Serine incorporator 1 (Serinc1), Mus musculus

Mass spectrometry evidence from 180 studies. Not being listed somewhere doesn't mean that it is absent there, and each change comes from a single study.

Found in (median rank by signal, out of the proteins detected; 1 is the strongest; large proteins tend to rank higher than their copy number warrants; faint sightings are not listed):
cortical neurons: no. 900 of 6000 (3 studies, 840 to 2100)
pancreatic cancer cells: no. 1200 of 7100 (1 study)
cortex: no. 1200 of 6700 (1 study)
mast cells: no. 1300 of 6600 (1 study)
Hepa 1-6 cells: no. 1300 of 6100 (2 studies, 880 to 1700)
ML-1 cells: no. 1400 of 7000 (1 study)
cultured hippocampal neurons: no. 1200 of 4400 (1 study)
NSC-34 cells: no. 1600 of 6300 (1 study)
Neuro-2a cells: no. 2100 of 7200 (2 studies, 1900 to 2200)
primary neurons: no. 2300 of 9200 (1 study)
reticulocytes: no. 1100 of 2000 (1 study)
gonadal white adipocytes: no. 2300 of 7600 (1 study)
NIH-3T3 cells: no. 2200 of 5800 (2 studies, 1500 to 2800)
hypothalamus: no. 2400 of 6700 (4 studies, 1700 to 3200)
kidney glomerulus: no. 2800 of 8800 (1 study)
corpus callosum: no. 2000 of 4500 (1 study)
subcutaneous adipose tissue: no. 2900 of 8700 (1 study)
brown adipose tissue: no. 2400 of 6100 (2 studies, 2200 to 2700)
C2C12 myotubes: no. 2200 of 4700 (2 studies, 1100 to 3300)
muscle: no. 1900 of 3500 (1 study)
cardiomyocytes: no. 2400 of 5500 (1 study)
visceral adipose tissue: no. 3100 of 8700 (1 study)
dorsal root ganglion: no. 2900 of 7900 (3 studies, 2700 to 3200)
C2C12 cells: no. 2600 of 6100 (2 studies, 1900 to 3400)
MH22a cells: no. 2800 of 6300 (1 study)
hippocampal neurons: no. 3200 of 8000 (1 study)
brain: no. 2800 of 5900 (20 studies, middle half 2400 to 3600)
thalamus: no. 3400 of 8800 (1 study)
cerebral cortex: no. 2900 of 5800 (8 studies, middle half 2800 to 3000)
spleen: no. 3300 of 7500 (3 studies, 2100 to 5800)
hippocampus: no. 2800 of 5200 (21 studies, middle half 1800 to 3400)
MIN6 cells: no. 3600 of 8300 (1 study)
striatum: no. 3500 of 7800 (3 studies, 3400 to 3900)
glomeruli: no. 3900 of 9700 (1 study)
left ventricle: no. 2800 of 4700 (2 studies, 2400 to 3100)
B16-F10 cells: no. 3500 of 7400 (1 study)
right ventricle: no. 2900 of 4800 (2 studies, 2400 to 3300)
pancreatic islets: no. 3800 of 8400 (3 studies, 2900 to 4100)
kidney tubules: no. 3400 of 6600 (1 study)
fibroblasts: no. 3700 of 7900 (1 study)
nucleus pulposus: no. 2800 of 4300 (1 study)
cortical cultures: no. 2700 of 4200 (1 study)
hepatoma cells: no. 3900 of 8600 (1 study)
N9 microglia: no. 3400 of 6300 (1 study)
cortico-hippocampal neurons: no. 2600 of 3800 (1 study)
tenocytes: no. 3400 of 6200 (1 study)
cerebellum: no. 3600 of 6600 (3 studies, 2700 to 3600)
sciatic nerve: no. 3500 of 6400 (3 studies, 2400 to 4400)
skeletal muscle: no. 3600 of 6500 (3 studies, 3100 to 4300)
hematopoietic progenitor cells: no. 3600 of 6600 (1 study)
spinal cord macrophages: no. 4100 of 8400 (1 study)
thoracic aorta: no. 3900 of 7900 (1 study)
brain endothelial cells: no. 3400 of 5800 (2 studies, 2800 to 3900)
muscle stem cells: no. 3800 of 6900 (1 study)
cortical astrocytes: no. 3700 of 6500 (1 study)
liver sinusoidal endothelial cells: no. 3700 of 6500 (1 study)
microglia: no. 3900 of 6800 (4 studies, 1900 to 4000)
colon epithelium (Mus musculus with Citrobacter rodentium): no. 3800 of 6300 (1 study)
embryonic stem cells: no. 3600 of 5700 (1 study)
lung: no. 3700 of 6100 (2 studies, 2200 to 5300)
embryonic fibroblasts: no. 3900 of 6400 (9 studies, middle half 3000 to 4300)
kidney: no. 3800 of 6000 (7 studies, 2600 to 7100)
heart left ventricle: no. 3600 of 5100 (1 study)
liver: no. 4100 of 6500 (13 studies, middle half 3800 to 4500)
pancreas: no. 4500 of 7900 (1 study)
heart: no. 3900 of 6000 (5 studies, 2400 to 4200)
testis: no. 4700 of 8400 (3 studies, 4400 to 5800)
mini-oocytes: no. 4000 of 6000 (1 study)
prefrontal cortex: no. 4200 of 6300 (2 studies, 4200 to 4300)
γδT17 cells: no. 4200 of 6100 (1 study)
cultured microglia: no. 4500 of 7000 (1 study)
podocytes: no. 4800 of 7400 (1 study)
colon epithelial cells: no. 4600 of 6800 (1 study)
intestinal epithelial cells: no. 5000 of 7300 (1 study)
forebrain: no. 5300 of 7600 (1 study)
BV-2 cells: no. 5500 of 8100 (1 study)
IMG microglial cells: no. 5600 of 8100 (1 study)

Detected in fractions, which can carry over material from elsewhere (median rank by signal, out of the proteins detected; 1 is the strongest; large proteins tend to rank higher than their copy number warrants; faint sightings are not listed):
B16-F1R2 cells, extracellular vesicles: no. 74 of 1500 (1 study)
B16-F1 cells, extracellular vesicles: no. 120 of 1500 (1 study)
B16-F10 cells, extracellular vesicles: no. 140 of 1500 (1 study)
E0771 LM2 cells, plasma membrane: no. 330 of 3300 (1 study)
brain, extracellular vesicles: no. 370 of 2500 (2 studies, 360 to 380)
T-cell blasts, exosomes: no. 700 of 3100 (1 study)
C2C12 cells, cytoplasm: no. 2000 of 6900 (1 study)

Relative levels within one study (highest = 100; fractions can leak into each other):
brain 100, liver 41, kidney 40
fractions of 4T1 cells: motile vesicles 100, blebbisomes 79, small extracellular vesicles 57, 2800 g pellet 43, down to large extracellular vesicles 26

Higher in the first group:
activated vs naive [primary B cells from mouse lymph nodes]: quantified only in Activated control (n=3)
methyl beta-cyclodextrin (24 h) vs vehicle [membrane fraction of bone marrow cells from INR leukemic mice cultured ex vivo]: 1.6-fold (n=3)
Compound 27 Elovl1 inhibitor (7 days) vs vehicle [membrane fraction of bone marrow cells from INR leukemic mice co-cultured with bone marrow endothelial cells]: 1.8-fold (n=3)
CD3/CD28 activation for 24 h vs non-stimulated, empty vector [primary CD4+ T cells from mice transduced with an empty vector]: 2.3-fold (n=4)
CD3/CD28 activation for 48 h vs non-stimulated, empty vector [primary CD4+ T cells from mice transduced with an empty vector]: 4.4-fold (n=4)
CD3/CD28 stimulation for 48 h vs not stimulated, Foxk1 knockout [CD8+ T cells from wild-type mice]: 2.8-fold (n=4)
APP transgenic vs wild type, both vehicle-treated [cortical membrane fraction of female B6C3F1/J mice, reconstituted in peptidiscs]: 2-fold (n=3)
lysolecithin lesion at 7 dpi vs no injection [corpus callosum of mice]: 1.5-fold (n=4)
high-fat diet-induced obesity vs chow-fed control [inguinal white adipose tissue of adult male C57BL/6J mice]: 1.7-fold (n=5)
Coxiella burnetii infection vs uninfected [extracellular vesicles from J774 mouse macrophage cultures]: 2.7-fold
high-fat diet with ethanol in drinking water vs untreated [peptidisc membrane protein library from liver of mice]: quantified only in Liver HFD+ethanol (n=3)
IL-4 vs untreated [cultured primary mouse mast cells]: 1.9-fold (n=4)
IgE and IL-4 vs untreated [cultured primary mouse mast cells]: 2.3-fold (n=4)
IL-4 and IL-33 vs untreated [cultured primary mouse mast cells]: 2.8-fold (n=4)
IgE, IL-4 and IL-33 vs untreated [cultured primary mouse mast cells]: 3.3-fold (n=4)
day 21 vs day 7 of osteogenic differentiation [matrix vesicles isolated from extracellular matrix of MC3T3-E1 mouse osteoblast cultures]: 3.5-fold (n=3)
osmotic stress (sucrose 450 mosm/L, 24 h) vs control medium, both mock transfected [mouse embryonic fibroblast (MEF) cells]: 6.9-fold (n=5)
osmotic stress (sucrose 450 mosm/L, 24 h) vs control medium, both Bpgm knockdown [mouse embryonic fibroblast (MEF) cells]: 6.5-fold (n=5)
Cln3Δex7/8 homozygous vs control, at 12 months of age [acutely isolated (CD11b MACS) microglia from mice]: 1.9-fold (n=4)
bafilomycin A1 vs mock [MutuDC dendritic cell line from mouse]: 5.8-fold (n=3)
postnatal day 10 vs day 5 [oocytes isolated from mouse ovaries]: 1.7-fold (n=6)
postnatal day 15 vs day 10 [oocytes isolated from mouse ovaries]: 1.5-fold (n=6)
cerulein-induced acute pancreatitis vs sham [pancreas of mice]: 1.5-fold (n=6)
beta-cell Vps41 knockout vs floxed control [pancreatic islets of female mice]: 3.2-fold (n=3)
Maea conditional knockout (Vav1-Cre) vs wild type [sorted blood reticulocytes of mice]: 1.3-fold (n=2)
glutamatergic neuron-specific Fbxo7 knockout vs wild type [synaptic membrane fraction from striatum of mice]: 2-fold (n=3)

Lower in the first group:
LPS (10 ng/ml, 24 h) vs untreated [bone marrow-derived macrophages differentiated in vitro with M-CSF from C57BL/6J mice]: 1.7-fold (n=4)
Zbed6 knockout vs wild type [C2C12 mouse myoblast cells]: 1.7-fold
cycloheximide vs none, during 4.5 h anti-CD3 restimulation, wild type [in vitro activated cytotoxic T lymphocytes from mouse, maintained in IL-2]: 2.1-fold (n=4)
cycloheximide vs none, during 4.5 h anti-CD3 restimulation, Usp30 knockout [in vitro activated cytotoxic T lymphocytes from mouse, maintained in IL-2]: 2.3-fold (n=4)
Rbm20 R636Q knock-in vs wild type [NP-40 soluble fraction of left ventricles of 14-17 week old mice]: 2.5-fold (n=6)
advanced NASH (fibrotic) vs normal [liver of mice]: 1.7-fold (n=8)
tirapazamine-resistant subline (kept in 5 µM tirapazamine) vs parental line [mouse MH22a hepatoma cells]: 1.4-fold (n=3)
8 weeks vs 4 weeks of age [spleen of C57BL/6J mice]: 1.6-fold (n=10)

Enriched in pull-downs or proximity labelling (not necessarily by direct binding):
FZD4-BioID pull-down vs GFP-BioID pull-down [streptavidin pull-downs of V5-FZD4-BioID from mouse bEnd.3 brain endothelial cells vs streptavidin pull-downs of GFP-BioID from mouse bEnd.3 brain endothelial cells]: 2.9-fold (n=2)
LysoTag lysosome IP vs mock IP [anti-HA pull-downs from homozygous VPS35 D620N knock-in mouse embryonic fibroblasts]: 5.2-fold (n=6)
hydroxylamine-treated vs no-hydroxylamine control, untreated cells [acyl-biotin exchange pull-downs from immortalized mouse bone marrow-derived macrophages]: quantified only in untreated HA+ (n=3)
hydroxylamine-treated vs no-hydroxylamine control, LPS-stimulated cells [acyl-biotin exchange pull-downs from immortalized mouse bone marrow-derived macrophages]: quantified only in LPS HA+ (n=3)
TMEM192-3xHA anti-HA LysoIP vs untagged background, cells without human APOE [anti-HA lysosome immunoprecipitates from mouse Neuro-2a neuroblastoma cells]: 8.9-fold (n=3)
TMEM192-3xHA anti-HA LysoIP vs untagged background, cells expressing human APOE3 [anti-HA lysosome immunoprecipitates from mouse Neuro-2a neuroblastoma cells]: 28-fold (n=3)
TMEM192-3xHA anti-HA LysoIP vs untagged background, cells expressing human APOE4 [anti-HA lysosome immunoprecipitates from mouse Neuro-2a neuroblastoma cells]: 13-fold (n=3)
ZDHHC20 Y181G vs wild-type ZDHHC20, both with C18-Bz palmitate probe [probe-labelled protein pull-downs from mouse PDA530 Met pancreatic cancer cells overexpressing ZDHHC20]: quantified only in Y181G ZDHHC20 (n=4)

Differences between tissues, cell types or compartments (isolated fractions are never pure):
MoVes vs small EVs [extracellular vesicles from mouse 4T1 breast cancer cells]: 2-fold higher (n=3)
MoVes vs large EVs [extracellular vesicles from mouse 4T1 breast cancer cells]: 3.4-fold higher (n=3)
kidney vs brain [Mus musculus]: 2.5-fold lower (n=2)
liver vs brain [Mus musculus]: 2.5-fold lower (n=2)
TIS vs parental cell lysate [Mus musculus T-cell blasts]: 7.3-fold higher (n=3)
exosomes vs parental cell lysate [Mus musculus T-cell blasts]: 68-fold higher (n=3)

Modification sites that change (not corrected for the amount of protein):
S364 phosphorylation (Q9QZI8): dexamethasone vs untreated, both insulin-stimulated [mouse 3T3-L1 adipocytes differentiated in culture]: 2.4-fold lower (n=4)
S364 phosphorylation (Q9QZI8): dexamethasone vs untreated, both unstimulated [mouse 3T3-L1 adipocytes differentiated in culture]: 3.4-fold lower (n=4)
S364 phosphorylation (Q9QZI8): TNF vs untreated, both unstimulated [mouse 3T3-L1 adipocytes differentiated in culture]: 1.8-fold lower (n=4)
S364 phosphorylation (Q9QZI8): Ybx1 shRNA knockdown vs non-targeting shRNA [mouse Ba/F3 pro-B cells expressing JAK2 V617F]: 2.2-fold lower (n=4)
S364 phosphorylation (Q9QZI8): 32 °C vs 37 °C, both in 350 mOsm/l medium [quiescent primary lung fibroblasts from mice, grown to confluence in culture]: 1.6-fold higher (n=2)